**LOC100797489 – Methylenetetrahydrofolate reductase in Glycine max**

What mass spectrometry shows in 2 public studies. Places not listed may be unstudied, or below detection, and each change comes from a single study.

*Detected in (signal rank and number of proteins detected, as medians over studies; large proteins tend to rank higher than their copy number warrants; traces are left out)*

  radicle — no. 290 of 3100 (1 study)
  root — no. 610 of 5500 (1 study)

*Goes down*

  50 mM CaCl2 vs water [radicles of germinating soybean seeds]: 1.7× (n=3)